**U6 snRNA-associated Sm-like protein LSm4 (LSM4), Chlorocebus sabaeus**

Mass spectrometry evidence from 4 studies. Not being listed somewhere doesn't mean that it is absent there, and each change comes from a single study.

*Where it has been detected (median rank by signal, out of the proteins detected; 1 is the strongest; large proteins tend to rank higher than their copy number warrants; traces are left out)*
  Vero E6 cells | no. 1500 of 5100 (2 studies, 890 to 2000)
  Vero E6 cells (Chlorocebus sabaeus with Severe acute respiratory syndrome coronavirus 2) | no. 1700 of 4400 (3 studies, 990 to 2100)
  COS-7 cells | no. 2300 of 7900 (1 study)